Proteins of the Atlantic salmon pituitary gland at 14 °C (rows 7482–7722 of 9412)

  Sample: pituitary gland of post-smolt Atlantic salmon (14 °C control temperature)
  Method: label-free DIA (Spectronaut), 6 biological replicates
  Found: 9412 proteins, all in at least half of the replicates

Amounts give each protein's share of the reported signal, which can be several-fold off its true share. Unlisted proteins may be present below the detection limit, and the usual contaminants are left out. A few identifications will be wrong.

| rank | gene name | accession | protein name | share (ppm) |
| --- | --- | --- | --- | --- |
| 7482 | LOC106588707 | A0A1S3Q0G8 | Serine/threonine-protein phosphatase 1 regulatory subunit 10 | 5.8 |
| 7483 | LOC106572712 | A0A1S3MHE8 | Neural cell adhesion molecule L1-like isoform X1 | 5.8 |
| 7484 | adss1c | B5DGM4 | Adenylosuccinate synthetase isozyme 1 C | 5.8 |
| 7485 | LOC106584472 | A0A1S3PCX6 | Pseudouridylate synthase 7 homolog isoform X1 | 5.8 |
| 7486 | LOC106590349 | A0A1S3QA57 | Uncharacterized protein LOC106590349 | 5.8 |
| 7487 | LOC106577039 | A0A1S3N420 | BRISC complex subunit Abro1-like isoform X1 | 5.8 |
| 7488 | LOC106593769 | A0A1S3QKR4 | F-box only protein 7-like isoform X1 | 5.8 |
| 7489 | LOC106586955 | A0A1S3PR61 | Protein FAM126B-like | 5.8 |
| 7490 | ABHD6 | B5X3T9 | Abhydrolase domain-containing protein 6 | 5.8 |
| 7491 | sec14l2 | A0A1S3PE49 | SEC14-like protein 2 isoform X1 | 5.8 |
| 7492 | LOC106613901 | A0A1S3T6A8 | Epidermal growth factor receptor substrate 15-like isoform X1 | 5.8 |
| 7493 | acad8 | A0A1S3NSU1 | Isobutyryl-CoA dehydrogenase, mitochondrial | 5.8 |
| 7494 | wdr34 | A0A1S3M6A0 | WD repeat-containing protein 34 isoform X1 | 5.8 |
| 7495 | LOC106587550 | A0A1S3PV02 | Switch-associated protein 70-like isoform X1 | 5.8 |
| 7496 | LOC106611946 | A0A1S3SUW4 | glutamine--fructose-6-phosphate transaminase (isomerizing) | 5.8 |
| 7497 | kiaa1217 | A0A1S3LYD2 | Sickle tail protein homolog isoform X1 | 5.8 |
| 7498 | S25BP | B9EL05 | Biogenesis of lysosome-related organelles complex 1 subunit 7 | 5.8 |
| 7499 | LOC106599130 | A0A1S3R008 | Lipid phosphate phosphatase-related protein type 4-like isoform X1 | 5.8 |
| 7500 | RM24 | B5X6C2 | Probable 39S ribosomal protein L24, mitochondrial | 5.8 |
| 7501 | LOC106586488 | A0A1S3PNS4 | GDP-Man:Man(3)GlcNAc(2)-PP-Dol alpha-1,2-mannosyltransferase | 5.8 |
| 7502 | pak2 | A0A1S3T603 | non-specific serine/threonine protein kinase | 5.8 |
| 7503 | LOC106573927 | A0A1S3MP15 | Microtubule-associated protein 1B-like | 5.8 |
| 7504 | zhx3 | A0A1S3LGR4 | Zinc fingers and homeoboxes protein 3 | 5.8 |
| 7505 | LOC106612032 | A0A1S3SVD1 | phosphatidylinositol-3-phosphatase | 5.8 |
| 7506 | LOC106605346 | A0A1S3RVM1 | Probable C-mannosyltransferase DPY19L1 | 5.7 |
| 7507 | LOC106588075 | A0A1S3PX07 | Aminopeptidase | 5.7 |
| 7508 | dmgdh | A0A1S3LRM7 | Dimethylglycine dehydrogenase, mitochondrial | 5.7 |
| 7509 | LOC106582832 | A0A1S3P2N5 | SLIT-ROBO Rho GTPase-activating protein 2-like isoform X1 | 5.7 |
| 7510 | LOC106613679 | A0A1S3T4Z5 | Caytaxin-like isoform X1 | 5.7 |
| 7511 | LOC106563430 | A0A1S3L0N0 | non-specific serine/threonine protein kinase | 5.7 |
| 7512 | LOC106592297 | A0A1S3QGG1 | G protein-coupled receptor kinase | 5.7 |
| 7513 | LOC106600060 | A0A1S3R3D2 | Golgi reassembly-stacking protein 2-like | 5.7 |
| 7514 | CDC5L | C0H9Z2 | Cell division cycle 5-like protein | 5.7 |
| 7515 | LASS2 | B5X4H5 | LAG1 homolog, ceramide synthase 2 | 5.7 |
| 7516 | LOC106584374 | A0A1S3PBY4 | Long-chain-fatty-acid--CoA ligase ACSBG2-like isoform X1 | 5.7 |
| 7517 | LOC106563122 | A0A1S3KYU7 | Dihydropyrimidinase-related protein 2-like | 5.7 |
| 7518 | LOC106604501 | A0A1S3RS25 | Ribonuclease-like 3 | 5.7 |
| 7519 | NDUV2 | B5X858 | NADH dehydrogenase [ubiquinone] flavoprotein 2, mitochondrial | 5.7 |
| 7520 | PSMD9 | B5XC13 | 26S proteasome non-ATPase regulatory subunit 9 | 5.7 |
| 7521 | LOC106565341 | A0A1S3LA19 | SLIT-ROBO Rho GTPase-activating protein 3-like isoform X1 | 5.7 |
| 7522 | LOC106573694 | A0A1S3MNN5 | Cirhin-like isoform X1 | 5.7 |
| 7523 | LOC106581920 | A0A1S3NX70 | Ras-related protein Rab-9A-like | 5.7 |
| 7524 | nfatc2ip | A0A1S3R6Q7 | NFATC2-interacting protein | 5.7 |
| 7525 | CLPT1 | C0H934 | Cleft lip and palate transmembrane protein 1 | 5.7 |
| 7526 | LOC106571378 | A0A1S3M9K4 | Protein FAM184A-like isoform X1 | 5.7 |
| 7527 | rad17 | A0A1S3M6R0 | Cell cycle checkpoint protein RAD17 | 5.7 |
| 7528 | LOC106587968 | A0A1S3PWM8 | Cadherin-related family member 5-like | 5.7 |
| 7529 | aifm2 | A0A1S3N3C5 | Apoptosis-inducing factor 2 | 5.7 |
| 7530 | LOC106565168 | A0A1S3LAG7 | Protein bassoon-like isoform X1 | 5.7 |
| 7531 | LOC106574616 | A0A1S3MSB2 | 28S ribosomal protein S9, mitochondrial-like | 5.7 |
| 7532 | LOC106589039 | A0A1S3Q2J8 | Protein 4.1-like isoform X1 | 5.7 |
| 7533 | pgap1 | A0A1S3PL83 | GPI inositol-deacylase | 5.7 |
| 7534 | LOC106573430 | A0A1S3MLG5 | IQ motif and SEC7 domain-containing protein 3-like isoform X1 | 5.7 |
| 7535 | LOC106567587 | A0A1S3LNK4 | Remodeling and spacing factor 1-like isoform X1 | 5.7 |
| 7536 | LOC106584335 | A0A1S3PBH2 | GCS light chain | 5.7 |
| 7537 | AIF1 | B5XGK1 | Allograft inflammatory factor 1 | 5.7 |
| 7538 | LOC106575260 | A0A1S3MVD8 | Nibrin | 5.7 |
| 7539 | epha7 | A0A1S3S7Z2 | receptor protein-tyrosine kinase | 5.7 |
| 7540 | LOC106592866 | A0A1S3QI40 | Ankyrin-2-like | 5.7 |
| 7541 | LOC106568885 | A0A1S3LVY2 | Acyl-coenzyme A thioesterase 11-like | 5.7 |
| 7542 | LOC106572314 | A0A1S3MF73 | Calcium/calmodulin-dependent protein kinase type 1B-like isoform X1 | 5.7 |
| 7543 | LOC106583452 | A0A1S3P6A0 | Voltage-dependent calcium channel subunit alpha-2/delta-3-like isoform X1 | 5.7 |
| 7544 | LOC106586426 | A0A1S3PN82 | CLIP-associating protein 1-like isoform X1 | 5.7 |
| 7545 | LOC106609157 | A0A1S3SFK9 | Choline O-acetyltransferase-like | 5.7 |
| 7546 | LOC106579054 | A0A1S3NEY8 | activating signal cointegrator 1 complex subunit 3-like | 5.7 |
| 7547 | LOC106578016 | A0A1S3N970 | Kinesin light chain | 5.7 |
| 7548 | LOC106599953 | A0A1S3R380 | Phosphofurin acidic cluster sorting protein 2-like | 5.7 |
| 7549 | LOC106564496 | A0A1S3L574 | Cysteine protease | 5.6 |
| 7550 | ints7 | A0A1S3S717 | Integrator complex subunit 7 | 5.6 |
| 7551 | LOC106612630 | A0A1S3SYP2 | Leucine-rich repeat-containing protein 1-like isoform X1 | 5.6 |
| 7552 | LOC106583419 | A0A1S3P611 | procollagen-proline 3-dioxygenase | 5.6 |
| 7553 | LOC106581166 | A0A1S3NSY8 | Serine/threonine-protein kinase TAO1 | 5.6 |
| 7554 | adhfe1 | A0A1S3LWV3 | Hydroxyacid-oxoacid transhydrogenase, mitochondrial | 5.6 |
| 7555 | LOC106591182 | A0A1S3QEL0 | HEAT repeat-containing protein 5B-like isoform X1 | 5.6 |
| 7556 | PSMB10 | A7KII5 | Proteasome subunit beta | 5.6 |
| 7557 | LOC106592965 | A0A1S3QJ39 | Coronin-7-like | 5.6 |
| 7558 | LOC106609849 | A0A1S3SJ33 | Thyrotropin-releasing hormone-degrading ectoenzyme-like | 5.6 |
| 7559 | LOC100380659 | A0A1S3QVS4 | E3 ubiquitin-protein ligase RNF213 isoform X1 | 5.6 |
| 7560 | gpn2 | A0A1S3PCM3 | GPN-loop GTPase 2 | 5.6 |
| 7561 | LOC106580819 | A0A1S3NQS5 | Beta-secretase 1 | 5.6 |
| 7562 | LOC106583261 | A0A1S3P500 | cathepsin X | 5.6 |
| 7563 | LOC106567699 | A0A1S3LPH5 | NADPH--cytochrome P450 reductase | 5.6 |
| 7564 | lgals8 | A0A1S3S764 | Galectin | 5.6 |
| 7565 | LOC106574142 | A0A1S3MPY8 | Actin-like protein 6A | 5.6 |
| 7566 | ankrd34c | A0A1S3KNW7 | Ankyrin repeat domain-containing protein 34C | 5.6 |
| 7567 | LOC106587189 | A0A1S3PSS9 | BolA-like protein 3 | 5.6 |
| 7568 | LOC106563272 | A0A1S3KZS6 | Regulator of G-protein signaling 3-like isoform X1 | 5.6 |
| 7569 | LOC106594815 | A0A1S3QNN6 | Huntingtin-like | 5.6 |
| 7570 | LOC106572110 | A0A1S3MED3 | Partitioning defective 6 homolog beta-like | 5.6 |
| 7571 | LOC106581759 | A0A1S3NW80 | Rap guanine nucleotide exchange factor 4-like isoform X1 | 5.6 |
| 7572 | LOC106560836 | A0A1S3KM31 | Leucine-rich repeat-containing protein 16B-like | 5.6 |
| 7573 | mef2d | A0A1S3NQP1 | Myocyte-specific enhancer factor 2D isoform X1 | 5.6 |
| 7574 | LOC106565448 | A0A1S3LB53 | Cyclin-dependent kinase 4-like | 5.6 |
| 7575 | pitpnm2 | A0A1S3NNF8 | Membrane-associated phosphatidylinositol transfer protein 2 isoform X1 | 5.6 |
| 7576 | DERP6 | B5X4Q9 | Elongator complex protein 5 | 5.6 |
| 7577 | LOC106565710 | A0A1S3LCA0 | Membrane metallo-endopeptidase-like 1 isoform X1 | 5.6 |
| 7578 | SYUB | B5XB17 | Beta-synuclein | 5.6 |
| 7579 | LOC106568756 | A0A1S3LVI9 | Uncharacterized protein isoform X1 | 5.5 |
| 7580 | ptprn2 | A0A1S3Q834 | Receptor-type tyrosine-protein phosphatase N2 isoform X1 | 5.5 |
| 7581 | LOC106562166 | A0A1S3KWB3 | Leucine zipper protein 1-like | 5.5 |
| 7582 | LOC106589352 | A0A1S3Q3X1 | MMS19 nucleotide excision repair protein | 5.5 |
| 7583 | LOC106565727 | A0A1S3LDQ0 | Contactin-4-like isoform X1 | 5.5 |
| 7584 | ints2 | A0A1S3LRZ3 | Integrator complex subunit 2 | 5.5 |
| 7585 | LOC106602561 | A0A1S3RG30 | Sorbin and SH3 domain-containing protein 2-like | 5.5 |
| 7586 | LOC106560977 | A0A1S3KMW1 | DCC-interacting protein 13-beta-like | 5.5 |
| 7587 | LOC106564896 | A0A1S3L7A9 | E3 ubiquitin/ISG15 ligase TRIM25-like isoform X1 | 5.5 |
| 7588 | RBP10 | B9EQ64 | Ran-binding protein 10 | 5.5 |
| 7589 | LOC106604387 | A0A1S3RQ28 | Syntaxin-5-like | 5.5 |
| 7590 | LOC106601086 | A0A1S3R7X8 | E3 ubiquitin-protein ligase | 5.5 |
| 7591 | LOC106602952 | A0A1S3RGW4 | Wiskott-Aldrich syndrome protein family member | 5.5 |
| 7592 | LOC106574706 | A0A1S3MSI4 | Collagen alpha-1(XVIII) chain-like | 5.5 |
| 7593 | LOC106608160 | A0A1S3SAP3 | Acyl-coenzyme A thioesterase 1-like | 5.5 |
| 7594 | LOC106567659 | A0A1S3LQ29 | Opioid-binding protein/cell adhesion molecule homolog | 5.5 |
| 7595 | LOC106588690 | A0A1S3Q0F2 | Triple functional domain protein-like isoform X1 | 5.5 |
| 7596 | LOC106573061 | A0A1S3MJC8 | CUGBP Elav-like family member 2 isoform X1 | 5.5 |
| 7597 | LOC106575631 | A0A1S3MY99 | Peripheral plasma membrane protein CASK-like | 5.5 |
| 7598 | LOC106576009 | A0A1S3MYY0 | Multidrug resistance protein 1-like | 5.5 |
| 7599 | LOC106612137 | A0A1S3SW07 | RING-type E3 ubiquitin transferase | 5.5 |
| 7600 | LOC106562497 | A0A1S3KX49 | Uncharacterized protein LOC106562497 | 5.5 |
| 7601 | LOC106591178 | A0A1S3QDD7 | Serine/threonine-protein kinase WNK1-like | 5.5 |
| 7602 | LOC106574954 | A0A1S3MUY0 | Histone-lysine N-methyltransferase SETDB1-B-like | 5.5 |
| 7603 | LOC106580419 | A0A1S3NNH2 | Bacteriophage SPP1 adsorption protein YueB-like isoform X1 | 5.5 |
| 7604 | LOC106583018 | A0A1S3P3R0 | Nucleolar GTP-binding protein 2 | 5.5 |
| 7605 | LOC106599159 | A0A1S3R065 | Epidermal retinol dehydrogenase 2-like isoform X2 | 5.5 |
| 7606 | dph7 | A0A1S3PGV6 | Diphthine methyltransferase | 5.5 |
| 7607 | LOC106589521 | A0A1S3Q580 | DNA-directed RNA polymerase III subunit RPC5-like | 5.5 |
| 7608 | LOC106574338 | A0A1S3MR61 | Neural cell adhesion molecule 2-like isoform X1 | 5.5 |
| 7609 | LOC106612855 | A0A1S3SZZ6 | Exportin-5-like | 5.5 |
| 7610 | LOC106567846 | A0A1S3LRB4 | THO complex subunit 2 | 5.5 |
| 7611 | LOC106574363 | A0A1S3MR87 | Ras-associated and pleckstrin homology domains-containing protein 1-like | 5.5 |
| 7612 | LOC106567505 | A0A1S3LMS4 | Gamma-aminobutyric acid receptor subunit alpha-1-like isoform X1 | 5.5 |
| 7613 | pmge | A0A1S3MIQ1 | Bisphosphoglycerate mutase isoform X1 | 5.5 |
| 7614 | depdc5 | A0A1S3L7Z7 | DEP domain-containing protein 5 isoform X1 | 5.5 |
| 7615 | LOC106578468 | A0A1S3NBC9 | U2 snRNP-associated SURP motif-containing protein-like isoform X1 | 5.5 |
| 7616 | LOC106591132 | A0A1S3QCW8 | Poly(U)-binding-splicing factor PUF60-like | 5.5 |
| 7617 | LOC106566409 | A0A1S3LG02 | Myelin transcription factor 1-like isoform X1 | 5.5 |
| 7618 | LOC106586922 | A0A1S3PR15 | DnaJ homolog subfamily B member 6-like | 5.5 |
| 7619 | LOC106576188 | A0A1S3MZN5 | Calcium/calmodulin-dependent protein kinase type 1D-like isoform X1 | 5.5 |
| 7620 | wbscr22 | A0A1S3T2S5 | Probable 18S rRNA (Guanine-N(7))-methyltransferase | 5.5 |
| 7621 | LOC106604451 | A0A1S3RRU2 | Protocadherin-19-like isoform X1 | 5.5 |
| 7622 | acsl4 | A0A1S3LPQ1 | Long-chain-fatty-acid--CoA ligase 4 isoform X1 | 5.5 |
| 7623 | LOC106574842 | A0A1S3MTJ4 | Copine-4 isoform X1 | 5.5 |
| 7624 | LOC106612565 | A0A1S3SY95 | 39S ribosomal protein L44, mitochondrial-like | 5.5 |
| 7625 | RM01 | B9EME3 | 39S ribosomal protein L1, mitochondrial | 5.4 |
| 7626 | LOC106590669 | A0A1S3QBD4 | Retinol dehydrogenase 10-A-like | 5.4 |
| 7627 | LOC106603286 | A0A1S3RK81 | Galectin | 5.4 |
| 7628 | LOC106593922 | B5X1Y8 | 2-hydroxyacid dehydrogenase SE_1879 | 5.4 |
| 7629 | LOC106577925 | A0A1S3N9A7 | Phosphatidylinositol-3,5-bisphosphate 3-phosphatase | 5.4 |
| 7630 | add3 | A0A1S3N3V9 | Gamma-adducin | 5.4 |
| 7631 | LOC106582065 | A0A1S3NY94 | Zinc finger MYM-type protein 2-like isoform X1 | 5.4 |
| 7632 | PPM1K | C0H9X8 | Phosphatase 1K, mitochondrial | 5.4 |
| 7633 | chp1 | A0A1S3SR47 | Calcineurin B homologous protein 1 isoform X1 | 5.4 |
| 7634 | PTPRN | C0HAC4 | Receptor-type tyrosine-protein phosphatase-like N | 5.4 |
| 7635 | LOC106591284 | A0A1S3QDB1 | Coiled-coil and C2 domain-containing protein 1B-like | 5.4 |
| 7636 | HNMT | B5XBN3 | Histamine N-methyltransferase | 5.4 |
| 7637 | LOC106613885 | A0A1S3T662 | methylcrotonoyl-CoA carboxylase | 5.4 |
| 7638 | crybb1 | A0A1S3KYQ8 | Beta-crystallin B1 | 5.4 |
| 7639 | LOC106564141 | A0A1S3L3U4 | Protein tweety homolog | 5.4 |
| 7640 | LOC106563684 | A0A1S3L1X5 | Ras-related protein Rab-39B-like | 5.4 |
| 7641 | LOC106566363 | A0A1S3LFQ0 | Adenosylhomocysteinase | 5.4 |
| 7642 | LOC106572896 | A0A1S3MIB4 | AMP deaminase | 5.4 |
| 7643 | dus2 | A0A1S3KRU8 | tRNA-dihydrouridine(20) synthase | 5.4 |
| 7644 | LOC106608645 | A0A1S3SCY0 | Tripartite motif-containing protein 16-like isoform X1 | 5.4 |
| 7645 | LOC106605968 | A0A1S3RZR8 | Maestro heat-like repeat-containing protein family member 1 | 5.4 |
| 7646 | LOC106604092 | A0A1S3RQH0 | E3 ubiquitin-protein ligase RLIM-like isoform X1 | 5.4 |
| 7647 | LOC106581983 | A0A1S3NXU1 | Cytoplasmic protein | 5.4 |
| 7648 | LOC106579407 | A0A1S3NH38 | Uncharacterized protein si:ch211-180a12.2 isoform X1 | 5.4 |
| 7649 | gng4 | A0A1S3ND56 | Guanine nucleotide-binding protein subunit gamma | 5.4 |
| 7650 | LOC106579935 | A0A1S3NKU5 | Aspartate beta-hydroxylase domain-containing protein 2-like | 5.4 |
| 7651 | LOC106585894 | A0A1S3PKG6 | Aftiphilin-like isoform X1 | 5.4 |
| 7652 | LOC106564107 | A0A1S3L445 | Vascular cell adhesion protein 1-like | 5.4 |
| 7653 | LOC106604540 | A0A1S3RSP7 | Fibroblast growth factor-binding protein 2-like | 5.4 |
| 7654 | LOC106588424 | A0A1S3Q086 | phosphopyruvate hydratase | 5.4 |
| 7655 | RM27 | B5X9T1 | 39S ribosomal protein L27, mitochondrial-like | 5.4 |
| 7656 | LOC106592674 | B9ELB8 | Zinc finger protein 330 | 5.4 |
| 7657 | LOC106609534 | A0A1S3SHW9 | Ribosomal L1 domain-containing protein 1-like isoform X1 | 5.4 |
| 7658 | AGK | B5X0Z3 | Acylglycerol kinase, mitochondrial | 5.4 |
| 7659 | LOC106585119 | A0A1S3PFG6 | Condensin complex subunit 2 | 5.4 |
| 7660 | LOC106580798 | A0A1S3NQN0 | ARF GTPase-activating protein GIT1-like isoform X1 | 5.4 |
| 7661 | LOC106580466 | A0A1S3NNT2 | tRNA (uracil(54)-C(5))-methyltransferase | 5.4 |
| 7662 | LOC106560590 | A0A1S3KKG9 | Fetuin-B-like isoform X1 | 5.4 |
| 7663 | LOC106604714 | A0A1S3RS55 | Protein FAM45A | 5.4 |
| 7664 | LOC106569120 | A0A1S3LXJ5 | Arf-GAP with GTPase, ANK repeat and PH domain-containing protein 3-like | 5.4 |
| 7665 | LOC106576290 | A0A1S3N0L9 | UPF0577 protein KIAA1324-like isoform X1 | 5.4 |
| 7666 | LOC106609173 | A0A1S3SFL8 | DENN domain-containing protein 11 | 5.4 |
| 7667 | LOC106570395 | A0A1S3M4J5 | Fatty acid-binding protein, liver-like | 5.4 |
| 7668 | VPP3 | B5X4L5 | V-type proton ATPase subunit a | 5.4 |
| 7669 | LOC106560602 | A0A1S3KKE2 | Retinoic acid receptor responder protein 3-like | 5.4 |
| 7670 | LOC106587004 | A0A1S3PSR4 | Far upstream element-binding protein 3-like isoform X1 | 5.4 |
| 7671 | LOC106578422 | A0A1S3NC20 | Catenin delta-2-like isoform X1 | 5.4 |
| 7672 | LOC106596019 | A0A1S3QRY8 | Lethal(2) giant larvae protein homolog 1-like | 5.4 |
| 7673 | LOC106599479 | A0A1S3R2X9 | Disco-interacting protein 2 homolog C isoform X1 | 5.4 |
| 7674 | LOC106574075 | A0A1S3MPI1 | Nuclear factor 1 | 5.4 |
| 7675 | dnajc6 | A0A1S3KKM5 | Tyrosine-protein phosphatase auxilin isoform X1 | 5.4 |
| 7676 | LOC106601200 | A0A1S3RAB9 | RNA helicase | 5.4 |
| 7677 | LOC106580917 | A0A1S3NR94 | Tropomodulin-4-like | 5.3 |
| 7678 | LOC106603656 | A0A1S3RMK8 | DNA (cytosine-5-)-methyltransferase | 5.3 |
| 7679 | LOC106573455 | A0A1S3MLM4 | UPF0577 protein KIAA1324-like isoform X1 | 5.3 |
| 7680 | ap4b1 | A0A1S3MJ12 | AP-4 complex subunit beta-1 | 5.3 |
| 7681 | LOC106577584 | A0A1S3N720 | DENN domain-containing protein 4C-like isoform X1 | 5.3 |
| 7682 | LOC106567059 | A0A1S3LKL0 | dynamin GTPase | 5.3 |
| 7683 | LOC106573051 | A0A1S3MJ96 | Coiled-coil domain-containing protein 136-like isoform X1 | 5.3 |
| 7684 | ppp1r37 | A0A1S3SX72 | Protein phosphatase 1 regulatory subunit 37 isoform X1 | 5.3 |
| 7685 | LOC106569473 | A0A1S3LZV2 | Caspase-8-like isoform X1 | 5.3 |
| 7686 | LOC106595282 | A0A1S3QR11 | Rab-3A-interacting protein-like | 5.3 |
| 7687 | cpne2 | A0A1S3MNT1 | Copine-2 isoform X1 | 5.3 |
| 7688 | LOC106603546 | A0A1S3RKS8 | Spectrin beta chain, non-erythrocytic 4-like | 5.3 |
| 7689 | dhx36 | A0A1S3NUC6 | RNA helicase | 5.3 |
| 7690 | MD19B | B9EMM6 | Mediator of RNA polymerase II transcription subunit 19 | 5.3 |
| 7691 | nol10 | A0A1S3R5D3 | Nucleolar protein 10 | 5.3 |
| 7692 | pde1c | A0A1S3NBP3 | Phosphodiesterase | 5.3 |
| 7693 | LOC106561533 | A0A1S3KRX6 | Protein LSM14 homolog A-like isoform X1 | 5.3 |
| 7694 | LOC106561906 | A0A1S3KSQ0 | Retinaldehyde-binding protein 1-like | 5.3 |
| 7695 | DPCD | B9END3 | Protein DPCD | 5.3 |
| 7696 | LOC106564111 | A0A1S3L449 | Phosphodiesterase | 5.3 |
| 7697 | LOC106584283 | A0A1S3PB84 | Ras-specific guanine nucleotide-releasing factor RalGPS2-like isoform X1 | 5.3 |
| 7698 | LOC106611560 | A0A1S3SSS2 | Glutamate receptor | 5.3 |
| 7699 | ncdn | A0A1S3M311 | Neurochondrin | 5.3 |
| 7700 | LOC106577050 | A0A1S3N4G8 | Wings apart-like protein homolog isoform X1 | 5.3 |
| 7701 | LOC106610941 | A0A1S3SP43 | Protein C9orf72-like isoform X1 | 5.3 |
| 7702 | LOC106609634 | A0A1S3SI95 | IQ motif and SEC7 domain-containing protein 3-like isoform X1 | 5.3 |
| 7703 | LOC106571904 | A0A1S3MCL9 | Cat eye syndrome critical region protein 5-like isoform X1 | 5.3 |
| 7704 | herc2 | A0A1S3T3A8 | HECT-type E3 ubiquitin transferase | 5.3 |
| 7705 | LOC106601254 | A0A1S3R9J3 | Protein TANC2-like isoform X1 | 5.3 |
| 7706 | kif1b | A0A1S3MDX1 | Kinesin-like protein KIF1B isoform X1 | 5.3 |
| 7707 | LOC106606110 | A0A1S3S0N9 | Zinc fingers and homeoboxes protein 2-like | 5.3 |
| 7708 | LOC106584819 | A0A1S3PDY2 | Atlastin-2-like isoform X1 | 5.3 |
| 7709 | LOC106578855 | A0A1S3NEJ2 | Dual specificity mitogen-activated protein kinase kinase 4-like | 5.3 |
| 7710 | LOC106612112 | A0A1S3SVU6 | Serine/threonine-protein phosphatase | 5.3 |
| 7711 | LOC106613451 | A0A1S3T3K2 | Fibrinogen beta chain-like isoform X1 | 5.3 |
| 7712 | LOC106613573 | A0A1S3T4D3 | Calcium/calmodulin-dependent protein kinase type IV-like | 5.3 |
| 7713 | LOC106572005 | A0A1S3MDM3 | RING-type E3 ubiquitin transferase | 5.3 |
| 7714 | LOC106571660 | A0A1S3MBK6 | Bifunctional lysine-specific demethylase and histidyl-hydroxylase | 5.3 |
| 7715 | LOC106611138 | A0A1S3SQ86 | Protein phosphatase 1 regulatory subunit 21 | 5.3 |
| 7716 | LOC106573200 | A0A1S3MK33 | CCR4-NOT transcription complex subunit 1 isoform X1 | 5.3 |
| 7717 | LOC106603491 | A0A1S3RLR1 | Protein FAM114A2-like isoform X1 | 5.3 |
| 7718 | LOC106605293 | A0A1S3RVC5 | Nuclear receptor subfamily 2 group F member 5 | 5.3 |
| 7719 | LOC106582273 | A0A1S3NZ40 | SEC14 domain and spectrin repeat-containing protein 1 isoform X1 | 5.3 |
| 7720 | ttll12 | A0A1S3MZF7 | Tubulin--tyrosine ligase-like protein 12 isoform X1 | 5.3 |
| 7721 | UD2A2 | B5X180 | UDP-glucuronosyltransferase | 5.3 |
| 7722 | PPCT | B5XBG4 | Phosphatidylcholine transfer protein | 5.3 |